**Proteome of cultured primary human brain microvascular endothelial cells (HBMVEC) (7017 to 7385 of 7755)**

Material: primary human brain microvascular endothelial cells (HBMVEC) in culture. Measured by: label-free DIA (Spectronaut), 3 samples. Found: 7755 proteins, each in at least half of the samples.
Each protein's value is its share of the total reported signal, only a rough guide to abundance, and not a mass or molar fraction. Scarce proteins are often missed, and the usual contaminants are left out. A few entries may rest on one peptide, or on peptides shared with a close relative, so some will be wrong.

Rank	Gene name	Name	Abundance (ppm)
7017	SUCO	SUN domain-containing ossification factor	3
7018	STAT5A	Signal transducer and activator of transcription 5A	3
7019	HVCN1	Voltage-gated hydrogen channel 1	3
7020	BLTP3B	Bridge-like lipid transfer protein family member 3B	3
7021	WRN	Bifunctional 3'-5' exonuclease/ATP-dependent helicase WRN	3
7022	PRKAB2	5'-AMP-activated protein kinase subunit beta-2	3
7023	E4F1	Transcription factor E4F1	3
7024	CEP120	Centrosomal protein of 120 kDa	3
7025	CBR4	3-oxoacyl-[acyl-carrier-protein] reductase	3
7026	ALAS1	5-aminolevulinate synthase, non-specific, mitochondrial	3
7027	LEPROTL1	Leptin receptor overlapping transcript-like 1	2.9
7028	FAM210B	Protein FAM210B, mitochondrial	2.9
7029	DENND5A	DENN domain-containing protein 5A	2.9
7030	CEP128	Centrosomal protein of 128 kDa	2.9
7031	NCBP2AS2	Protein NCBP2AS2	2.9
7032	GATA3	Trans-acting T-cell-specific transcription factor GATA-3	2.9
7033	STK32C	Serine/threonine-protein kinase 32C	2.9
7034	SRD5A3	Polyprenal reductase	2.9
7035	TECPR2	Tectonin beta-propeller repeat-containing protein 2	2.9
7036	CEP152	Centrosomal protein of 152 kDa	2.9
7037	CWF19L2	CWF19-like protein 2	2.8
7038	CD34	Hematopoietic progenitor cell antigen CD34	2.8
7039	SGSM3	Small G protein signaling modulator 3	2.8
7040	ZNF24	Zinc finger protein 24	2.8
7041	CLK2	Dual specificity protein kinase CLK2	2.8
7042	GPRIN1	G protein-regulated inducer of neurite outgrowth 1	2.8
7043	MARCHF7	E3 ubiquitin-protein ligase MARCHF7	2.8
7044	CDC25B	M-phase inducer phosphatase 2	2.8
7045	KCTD17	BTB/POZ domain-containing protein KCTD17	2.8
7046	LIMCH1	LIM and calponin homology domains-containing protein 1	2.8
7047	GMIP	GEM-interacting protein	2.8
7048	NR3C1	Glucocorticoid receptor	2.8
7049	PEX1	Peroxisomal ATPase PEX1	2.8
7050	TBC1D20	TBC1 domain family member 20	2.8
7051	ZMIZ2	Zinc finger MIZ domain-containing protein 2	2.8
7052	CTDSPL	CTD small phosphatase-like protein	2.8
7053	CEP295	Centrosomal protein of 295 kDa	2.8
7054	JAG2	Protein jagged-2	2.8
7055	TMEM184B	Transmembrane protein 184B	2.8
7056	KDM6A	Lysine-specific demethylase 6A	2.8
7057	SH3BP5L	SH3 domain-binding protein 5-like	2.8
7058	KATNBL1	KATNB1-like protein 1	2.8
7059	SLC41A3	Solute carrier family 41 member 3	2.7
7060	HMGXB4	HMG domain-containing protein 4	2.7
7061	ZNF813	Zinc finger protein 813	2.7
7062	HCFC2	Host cell factor 2	2.7
7063	JMJD8	JmjC domain-containing protein 8	2.7
7064	CLSPN	Claspin	2.7
7065	SMAD5	Mothers against decapentaplegic homolog 5	2.7
7066	STAB2	Stabilin-2	2.7
7067	FUNDC1	FUN14 domain-containing protein 1	2.7
7068	IFRD1	Interferon-related developmental regulator 1	2.7
7069	DHX32	Putative pre-mRNA-splicing factor ATP-dependent RNA helicase DHX32	2.7
7070	CDK8	Cyclin-dependent kinase 8	2.7
7071	PIK3R2	Phosphatidylinositol 3-kinase regulatory subunit beta	2.7
7072	SLC31A1	High affinity copper uptake protein 1	2.7
7073	ERF	ETS domain-containing transcription factor ERF	2.7
7074	RB1CC1	RB1-inducible coiled-coil protein 1	2.7
7075	SIKE1	Suppressor of IKBKE 1	2.7
7076	FER1L6	Fer-1-like protein 6	2.6
7077	ZBTB11	Zinc finger and BTB domain-containing protein 11	2.6
7078	THAP4	Peroxynitrite isomerase THAP4	2.6
7079	POMT1	Protein O-mannosyl-transferase 1	2.6
7080	FAM193A	Protein FAM193A	2.6
7081	MAST4	Microtubule-associated serine/threonine-protein kinase 4	2.6
7082	BDH1	D-beta-hydroxybutyrate dehydrogenase, mitochondrial	2.6
7083	CPEB4	Cytoplasmic polyadenylation element-binding protein 4	2.6
7084	GAS2L3	GAS2-like protein 3	2.6
7085	RAD54L	DNA repair and recombination protein RAD54-like	2.6
7086	SMIM11	Small integral membrane protein 11	2.6
7087	GJA4	Gap junction alpha-4 protein	2.6
7088	ETFRF1	Electron transfer flavoprotein regulatory factor 1	2.6
7089	CHST3	Carbohydrate sulfotransferase 3	2.6
7090	WDR54	WD repeat-containing protein 54	2.6
7091	ERCC2	General transcription and DNA repair factor IIH helicase subunit XPD	2.6
7092	DYNC2I2	Cytoplasmic dynein 2 intermediate chain 2	2.6
7093	NAV2	Neuron navigator 2	2.6
7094	LIN9	Protein lin-9 homolog	2.6
7095	SLC35A1	CMP-sialic acid transporter	2.6
7096	EVI5	Ecotropic viral integration site 5 protein homolog	2.5
7097	MEST	Mesoderm-specific transcript homolog protein	2.5
7098	ELP5	Elongator complex protein 5	2.5
7099	CCDC61	Centrosomal protein CCDC61	2.5
7100	ZCCHC2	Zinc finger CCHC domain-containing protein 2	2.5
7101	CEP112	Centrosomal protein of 112 kDa	2.5
7102	ZNF668	Zinc finger protein 668	2.5
7103	TNFRSF21	Tumor necrosis factor receptor superfamily member 21	2.5
7104	TMEM208	Transmembrane protein 208	2.5
7105	NFIA	Nuclear factor 1 A-type	2.5
7106	HPGD	15-hydroxyprostaglandin dehydrogenase [NAD(+)]	2.5
7107	EFCAB14	EF-hand calcium-binding domain-containing protein 14	2.5
7108	RIC1	Guanine nucleotide exchange factor subunit RIC1	2.5
7109	MDFIC	MyoD family inhibitor domain-containing protein	2.5
7110	NPAT	Protein NPAT	2.5
7111	CDCA2	Cell division cycle-associated protein 2	2.5
7112	LHFPL6	LHFPL tetraspan subfamily member 6 protein	2.5
7113	MAGI1	Membrane-associated guanylate kinase, WW and PDZ domain-containing protein 1	2.4
7114	FEZ1	Fasciculation and elongation protein zeta-1	2.4
7115	MANSC1	MANSC domain-containing protein 1	2.4
7116	DLC1	Rho GTPase-activating protein 7	2.4
7117	DNAH8	Dynein axonemal heavy chain 8	2.4
7118	RFWD3	E3 ubiquitin-protein ligase RFWD3	2.4
7119	CPQ	Carboxypeptidase Q	2.4
7120	MCRIP2	MAPK regulated corepressor interacting protein 2	2.4
7121	SMIM13	Small integral membrane protein 13	2.4
7122	EEF2KMT	Protein-lysine N-methyltransferase EEF2KMT	2.4
7123	GFOD2	Glucose-fructose oxidoreductase domain-containing protein 2	2.4
7124	TEFM	Transcription elongation factor, mitochondrial	2.4
7125	RILPL2	RILP-like protein 2	2.4
7126	METTL8	tRNA N(3)-cytidine methyltransferase METTL8, mitochondrial	2.4
7127	AHR	Aryl hydrocarbon receptor	2.4
7128	TOPORS	E3 ubiquitin-protein ligase Topors	2.4
7129	CEND1	Cell cycle exit and neuronal differentiation protein 1	2.4
7130	SLC12A5	Solute carrier family 12 member 5	2.4
7131	PCGF3	Polycomb group RING finger protein 3	2.4
7132	TOM1L1	TOM1-like protein 1	2.3
7133	ITM2C	Integral membrane protein 2C	2.3
7134	PKMYT1	Membrane-associated tyrosine- and threonine-specific cdc2-inhibitory kinase	2.3
7135	TADA3	Transcriptional adapter 3	2.3
7136	FBRS	Probable fibrosin-1	2.3
7137	TEX30	Testis-expressed protein 30	2.3
7138	OFD1	Centriole and centriolar satellite protein OFD1	2.3
7139	PCDH10	Protocadherin-10	2.3
7140	PHLDA1	Pleckstrin homology-like domain family A member 1	2.3
7141	AMN1	Protein AMN1 homolog	2.3
7142	IRF7	Interferon regulatory factor 7	2.3
7143	ARHGAP45	Rho GTPase-activating protein 45	2.3
7144	SLC7A2	Cationic amino acid transporter 2	2.3
7145	ZFP36L2	mRNA decay activator protein ZFP36L2	2.3
7146	KLHL20	Kelch-like protein 20	2.3
7147	SP110	Sp110 nuclear body protein	2.3
7148	TRAPPC2/TRAPPC2B	Trafficking protein particle complex subunit 2	2.3
7149	LTBP3	Latent-transforming growth factor beta-binding protein 3	2.3
7150	ANKRD27	Ankyrin repeat domain-containing protein 27	2.2
7151	RPS6KC1	Ribosomal protein S6 kinase delta-1	2.2
7152	KLF13	Krueppel-like factor 13	2.2
7153	THAP11	THAP domain-containing protein 11	2.2
7154	SIDT2	SID1 transmembrane family member 2	2.2
7155	TMEM161A	Transmembrane protein 161A	2.2
7156	TFPT	TCF3 fusion partner	2.2
7157	ICA1	Islet cell autoantigen 1	2.2
7158	EVL	Ena/VASP-like protein	2.2
7159	MDM2	E3 ubiquitin-protein ligase Mdm2	2.2
7160	SLC23A2	Solute carrier family 23 member 2	2.2
7161	LZTR1	Leucine-zipper-like transcriptional regulator 1	2.2
7162	GAP43	Neuromodulin	2.2
7163	TMEM231	Transmembrane protein 231	2.2
7164	TFAP4	Transcription factor AP-4	2.2
7165	NUDT18	8-oxo-dGDP phosphatase NUDT18	2.2
7166	ZNF644	Zinc finger protein 644	2.2
7167	PGAP4	GPI-N-acetylgalactosamine transferase PGAP4	2.2
7168	POMT2	Protein O-mannosyl-transferase 2	2.2
7169	TAF1	Transcription initiation factor TFIID subunit 1	2.2
7170	RASA2	Ras GTPase-activating protein 2	2.2
7171	FAIM	Fas apoptotic inhibitory molecule 1	2.2
7172	ACP5	Tartrate-resistant acid phosphatase type 5	2.2
7173	UBN2	Ubinuclein-2	2.2
7174	CARNMT1	Carnosine N-methyltransferase	2.1
7175	UNK	RING finger protein unkempt homolog	2.1
7176	REST	RE1-silencing transcription factor	2.1
7177	LIPG	Endothelial lipase	2.1
7178	ATXN1	Ataxin-1	2.1
7179	NOCT	Nocturnin	2.1
7180	IFIT5	Interferon-induced protein with tetratricopeptide repeats 5	2.1
7181	CACNB3	Voltage-dependent L-type calcium channel subunit beta-3	2.1
7182	PWWP2A	PWWP domain-containing protein 2A	2.1
7183	MACROH2A2	Core histone macro-H2A.2	2.1
7184	LARP6	La-related protein 6	2.1
7185	ZNF639	Zinc finger protein 639	2.1
7186	KAT14	Cysteine-rich protein 2-binding protein	2.1
7187	ITGA11	Integrin alpha-11	2.1
7188	LRMDA	Leucine-rich melanocyte differentiation-associated protein	2.1
7189	RBPMS2	RNA-binding protein with multiple splicing 2	2.1
7190	SKA2	Spindle and kinetochore-associated protein 2	2.1
7191	APOBEC3F	DNA dC->dU-editing enzyme APOBEC-3F	2.1
7192	PHKA2	Phosphorylase b kinase regulatory subunit alpha, liver isoform	2.1
7193	OTUB2	Ubiquitin thioesterase OTUB2	2.1
7194	RHOF	Rho-related GTP-binding protein RhoF	2.1
7195	NRG1	Pro-neuregulin-1, membrane-bound isoform	2.1
7196	DNAJC25	DnaJ homolog subfamily C member 25	2.1
7197	SMPD2	Sphingomyelin phosphodiesterase 2	2.1
7198	SLC39A6	Zinc transporter ZIP6	2.1
7199	CCDC92	Coiled-coil domain-containing protein 92	2.1
7200	SUV39H1	Histone-lysine N-methyltransferase SUV39H1	2
7201	MBD4	Methyl-CpG-binding domain protein 4	2
7202	AP3S2	AP-3 complex subunit sigma-2	2
7203	TOX	Thymocyte selection-associated high mobility group box protein TOX	2
7204	TIPIN	TIMELESS-interacting protein	2
7205	NDEL1	Nuclear distribution protein nudE-like 1	2
7206	NPDC1	Neural proliferation differentiation and control protein 1	2
7207	CHST12	Carbohydrate sulfotransferase 12	2
7208	TMCO4	Transmembrane and coiled-coil domain-containing protein 4	2
7209	PPP2R3A	Serine/threonine-protein phosphatase 2A regulatory subunit B'' subunit alpha	2
7210	LONP2	Lon protease homolog 2, peroxisomal	2
7211	DMWD	Dystrophia myotonica WD repeat-containing protein	2
7212	CCP110	Centriolar coiled-coil protein of 110 kDa	2
7213	LRRC42	Leucine-rich repeat-containing protein 42	2
7214	NME2P1	Putative nucleoside diphosphate kinase	2
7215	LRRC41	Leucine-rich repeat-containing protein 41	2
7216	SEMA4C	Semaphorin-4C	2
7217	LGALSL	Galectin-related protein	2
7218	PLXNA3	Plexin-A3	2
7219	PARD3B	Partitioning defective 3 homolog B	2
7220	THEMIS2	Protein THEMIS2	2
7221	SHQ1	Protein SHQ1 homolog	2
7222	COL6A2	Collagen alpha-2(VI) chain	1.9
7223	CASC3	Protein CASC3	1.9
7224	NEURL4	Neuralized-like protein 4	1.9
7225	RLF	Zinc finger protein Rlf	1.9
7226	ZFAND3	AN1-type zinc finger protein 3	1.9
7227	FANCG	Fanconi anemia group G protein	1.9
7228	RFX7	DNA-binding protein RFX7	1.9
7229	ZNF579	Zinc finger protein 579	1.9
7230	MIER2	Mesoderm induction early response protein 2	1.9
7231	SLC15A3	Solute carrier family 15 member 3	1.9
7232	POLL	DNA polymerase lambda	1.9
7233	CENPU	Centromere protein U	1.9
7234	PEG10	Retrotransposon-derived protein PEG10	1.9
7235	KDM5B	Lysine-specific demethylase 5B	1.9
7236	RFTN2	Raftlin-2	1.9
7237	MAN2A2	Alpha-mannosidase 2x	1.9
7238	AKT2	RAC-beta serine/threonine-protein kinase	1.9
7239	FLVCR2	Choline/ethanolamine transporter FLVCR2	1.9
7240	PLB1	Phospholipase B1, membrane-associated	1.9
7241	BRAF	Serine/threonine-protein kinase B-raf	1.9
7242	ZNF460	Zinc finger protein 460	1.9
7243	TRAF6	TNF receptor-associated factor 6	1.9
7244	SLC66A2	Solute carrier family 66 member 2	1.9
7245	SH3PXD2A	SH3 and PX domain-containing protein 2A	1.9
7246	AMOTL1	Angiomotin-like protein 1	1.9
7247	BCORL1	BCL-6 corepressor-like protein 1	1.9
7248	ARHGAP11B/ARHGAP11A	Inactive Rho GTPase-activating protein 11B	1.9
7249	SGPP1	Sphingosine-1-phosphate phosphatase 1	1.9
7250	DIXDC1	Dixin	1.9
7251	FANCA	Fanconi anemia group A protein	1.9
7252	RNF6	E3 ubiquitin-protein ligase RNF6	1.9
7253	ENTR1	Endosome-associated-trafficking regulator 1	1.8
7254	NCKAP5L	Nck-associated protein 5-like	1.8
7255	TRIM2	Tripartite motif-containing protein 2	1.8
7256	DTX3	Probable E3 ubiquitin-protein ligase DTX3	1.8
7257	ABCA1	Phospholipid-transporting ATPase ABCA1	1.8
7258	TMEM68	DGAT1/2-independent enzyme synthesizing storage lipids	1.8
7259	PPP1R11	E3 ubiquitin-protein ligase PPP1R11	1.8
7260	MANBA	Beta-mannosidase	1.8
7261	CLMP	CXADR-like membrane protein	1.8
7262	AMBRA1	Activating molecule in BECN1-regulated autophagy protein 1	1.8
7263	TGFBR1	TGF-beta receptor type-1	1.8
7264	MAN1C1	Mannosyl-oligosaccharide 1,2-alpha-mannosidase IC	1.8
7265	ARHGAP28	Rho GTPase-activating protein 28	1.8
7266	NHS	Actin remodeling regulator NHS	1.8
7267	LYRM2	LYR motif-containing protein 2	1.8
7268	ARID3A	AT-rich interactive domain-containing protein 3A	1.8
7269	LAMC2	Laminin subunit gamma-2	1.8
7270	POT1	Protection of telomeres protein 1	1.8
7271	KLF16	Krueppel-like factor 16	1.8
7272	BRPF1	Peregrin	1.8
7273	RLIM	E3 ubiquitin-protein ligase RLIM	1.8
7274	CNTLN	Centlein	1.8
7275	WDFY2	WD repeat and FYVE domain-containing protein 2	1.8
7276	NARF	Nuclear prelamin A recognition factor	1.8
7277	POLI	DNA polymerase iota	1.8
7278	TOPBP1	DNA topoisomerase 2-binding protein 1	1.8
7279	ALKBH7	Alpha-ketoglutarate-dependent dioxygenase alkB homolog 7, mitochondrial	1.8
7280	STON1	Stonin-1	1.8
7281	ITPRIPL2	Inositol 1,4,5-trisphosphate receptor-interacting protein-like 2	1.8
7282	ZNF423	Zinc finger protein 423	1.7
7283	RAB3C	Ras-related protein Rab-3C	1.7
7284	METTL17	Ribosome assembly protein METTL17, mitochondrial	1.7
7285	CLUAP1	Clusterin-associated protein 1	1.7
7286	CAMKMT	Calmodulin-lysine N-methyltransferase	1.7
7287	TRAPPC6A	Trafficking protein particle complex subunit 6A	1.7
7288	IGDCC3	Immunoglobulin superfamily DCC subclass member 3	1.7
7289	TRAF3IP1	TRAF3-interacting protein 1	1.7
7290	CCDC14	Coiled-coil domain-containing protein 14	1.7
7291	OSBPL7	Oxysterol-binding protein-related protein 7	1.7
7292	C2CD3	C2 domain-containing protein 3	1.7
7293	ZMYM1	Zinc finger MYM-type protein 1	1.7
7294	EFNB2	Ephrin-B2	1.7
7295	STXBP5	Syntaxin-binding protein 5	1.7
7296	TTF1	Transcription termination factor 1	1.7
7297	VSIR	V-type immunoglobulin domain-containing suppressor of T-cell activation	1.7
7298	NIN	Ninein	1.7
7299	GSTCD	Glutathione S-transferase C-terminal domain-containing protein	1.7
7300	CORO2B	Coronin-2B	1.7
7301	FOXJ2	Forkhead box protein J2	1.7
7302	PUS7L	Pseudouridylate synthase PUS7L	1.7
7303	AURKA	Aurora kinase A	1.7
7304	GPAM	Glycerol-3-phosphate acyltransferase 1, mitochondrial	1.7
7305	MLX	Max-like protein X	1.7
7306	PSRC1	Proline/serine-rich coiled-coil protein 1	1.7
7307	SLC45A4	Solute carrier family 45 member 4	1.7
7308	ASXL1	Polycomb group protein ASXL1	1.7
7309	FILIP1	Filamin-A-interacting protein 1	1.7
7310	SAPCD2	Suppressor APC domain-containing protein 2	1.6
7311	BRD1	Bromodomain-containing protein 1	1.6
7312	RFLNA	Refilin-A	1.6
7313	ZNF121	Zinc finger protein 121	1.6
7314	SLC11A2	Natural resistance-associated macrophage protein 2	1.6
7315	ATXN7	Ataxin-7	1.6
7316	FBXW8	F-box/WD repeat-containing protein 8	1.6
7317	TPRN	Taperin	1.6
7318	SNAPC1	snRNA-activating protein complex subunit 1	1.6
7319	ANKRD16	Ankyrin repeat domain-containing protein 16	1.6
7320	KIF7	Kinesin-like protein KIF7	1.6
7321	BEND3	BEN domain-containing protein 3	1.6
7322	ANKRD39	Ankyrin repeat domain-containing protein 39	1.6
7323	LIN7A	Protein lin-7 homolog A	1.6
7324	IFI44L	Interferon-induced protein 44-like	1.6
7325	KCNU1	Potassium channel subfamily U member 1	1.6
7326	FBXO11	F-box only protein 11	1.6
7327	FZD2	Frizzled-2	1.6
7328	SEMA3C	Semaphorin-3C	1.6
7329	FAT1	Protocadherin Fat 1	1.6
7330	LIN28A	Protein lin-28 homolog A	1.6
7331	ANKRD33B	Ankyrin repeat domain-containing protein 33B	1.5
7332	PDE1A	Dual specificity calcium/calmodulin-dependent 3',5'-cyclic nucleotide phosphodiesterase 1A	1.5
7333	MAOB	Amine oxidase [flavin-containing] B	1.5
7334	FOLH1/FOLH1B	Glutamate carboxypeptidase 2	1.5
7335	C1QTNF6	Complement C1q tumor necrosis factor-related protein 6	1.5
7336	KMT2D	Histone-lysine N-methyltransferase 2D	1.5
7337	UBASH3A	Ubiquitin-associated and SH3 domain-containing protein A	1.5
7338	NUFIP1	FMR1-interacting protein NUFIP1	1.5
7339	EPHA4	Ephrin type-A receptor 4	1.5
7340	SIPA1L2	Signal-induced proliferation-associated 1-like protein 2	1.5
7341	PBX1	Pre-B-cell leukemia transcription factor 1	1.5
7342	ATAD5	ATPase family AAA domain-containing protein 5	1.5
7343	NEK3	Serine/threonine-protein kinase Nek3	1.5
7344	LY6K	Lymphocyte antigen 6K	1.5
7345	RESF1	Retroelement silencing factor 1	1.5
7346	GAB1	GRB2-associated-binding protein 1	1.5
7347	CENPP	Centromere protein P	1.5
7348	LINC00032		1.5
7349	SYDE1	Rho GTPase-activating protein SYDE1	1.5
7350	PLD2	Phospholipase D2	1.5
7351	BLZF1	Golgin-45	1.5
7352	CA8	Carbonic anhydrase-related protein	1.5
7353	YY1AP1	YY1-associated protein 1	1.5
7354	SULT1C4	Sulfotransferase 1C4	1.5
7355	STK33	Serine/threonine-protein kinase 33	1.5
7356	USF2	Upstream stimulatory factor 2	1.5
7357	PLEKHG2	Pleckstrin homology domain-containing family G member 2	1.5
7358	GJC1	Gap junction gamma-1 protein	1.5
7359	DLL4	Delta-like protein 4	1.5
7360	USP38	Ubiquitin carboxyl-terminal hydrolase 38	1.5
7361	SERPINB7	Serpin B7	1.5
7362	RECQL5	ATP-dependent DNA helicase Q5	1.5
7363	TXNIP	Thioredoxin-interacting protein	1.4
7364	SOCS2	Suppressor of cytokine signaling 2	1.4
7365	WNK4	Serine/threonine-protein kinase WNK4	1.4
7366	CHTF8	Chromosome transmission fidelity protein 8 homolog	1.4
7367	DTL	Denticleless protein homolog	1.4
7368	MMP15	Matrix metalloproteinase-15	1.4
7369	SUMO2	Small ubiquitin-related modifier 2	1.4
7370	CRHBP	Corticotropin-releasing factor-binding protein	1.4
7371	TRMT13	tRNA:m(4)X modification enzyme TRM13 homolog	1.4
7372	ADAT1	tRNA-specific adenosine deaminase 1	1.4
7373	RASAL3	RAS protein activator like-3	1.4
7374	SDHAF1	Succinate dehydrogenase assembly factor 1, mitochondrial	1.4
7375	APCDD1L	Protein APCDD1-like	1.4
7376	TUT4	Terminal uridylyltransferase 4	1.4
7377	DOK3	Docking protein 3	1.4
7378	OASL	2'-5'-oligoadenylate synthase-like protein	1.4
7379	CCSER2	Serine-rich coiled-coil domain-containing protein 2	1.4
7380	MGA	MAX gene-associated protein	1.4
7381	SLC35F5	Solute carrier family 35 member F5	1.4
7382	MGMT	Methylated-DNA--protein-cysteine methyltransferase	1.4
7383	USP53	Ubiquitin carboxyl-terminal hydrolase 53	1.4
7384	ITGA9	Integrin alpha-9	1.4
7385	PLXDC2	Plexin domain-containing protein 2	1.4